== Mus musculus Fpr1 fMet-Leu-Phe receptor ==

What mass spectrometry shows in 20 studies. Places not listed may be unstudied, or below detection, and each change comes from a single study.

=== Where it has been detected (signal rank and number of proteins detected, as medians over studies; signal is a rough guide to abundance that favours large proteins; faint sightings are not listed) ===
* Hoxb8-derived neutrophils | #610 of 3900 (1 study)
* liver-recruited macrophages | #840 of 4600 (1 study)
* synovial fluid | #870 of 2000 (1 study)
* bone marrow neutrophils | #1400 of 4100 (2 studies, 950 to 1800)
* alveolar macrophages | #1400 of 4000 (1 study)
* monocytic MDSCs | #960 of 1900 (1 study)
* lung neutrophils | #1900 of 4000 (2 studies, 1400 to 2400)
* blood myeloid cells | #2300 of 6000 (1 study)
* splenic red pulp macrophages | #2600 of 6400 (1 study)
* femur | #2900 of 6200 (1 study)
* calvaria | #2600 of 4600 (1 study)
* pelvis | #3100 of 6100 (1 study)
* peritoneal macrophages | #3300 of 6800 (1 study)
* forearm bone | #3200 of 6400 (1 study)
* bone marrow | #3800 of 7600 (2 studies, 3600 to 3900)
* preosteoclasts | #3700 of 5600 (1 study)
* spleen | #4700 of 7400 (2 studies, 3900 to 5600)
* spinal cord macrophages | #5600 of 8400 (1 study)

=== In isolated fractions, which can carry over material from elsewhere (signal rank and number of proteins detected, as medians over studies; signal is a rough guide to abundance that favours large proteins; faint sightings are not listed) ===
* bone marrow, membranes | #2400 of 8500 (1 study)

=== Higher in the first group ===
* Compound 27 Elovl1 inhibitor (7 days) vs vehicle, in membrane fraction of bone marrow cells from INR leukemic mice co-cultured with bone marrow endothelial cells: 2.6x (n=3)
* day 4 neutrophils vs day 0 progenitors, control cells, in neutrophils differentiated from mouse Hoxb8 cells for 4 days vs mouse Hoxb8 cell-derived progenitors, before differentiation: quantified only in d4 control (n=3)
* LPS (24 h) vs untreated, in wild type cells, in immortalized adult-derived mouse microglial (IMG) cells: quantified only in WT LPS (n=3)
* LPS (24 h) vs untreated, in Kdm5b knockout cells, in immortalized adult-derived mouse microglial (IMG) cells: quantified only in KO LPS (n=3)
* imiquimod with vehicle gel vs vehicle gel only, in back skin of adult mice: quantified only in IMQ + vehicle (n=6)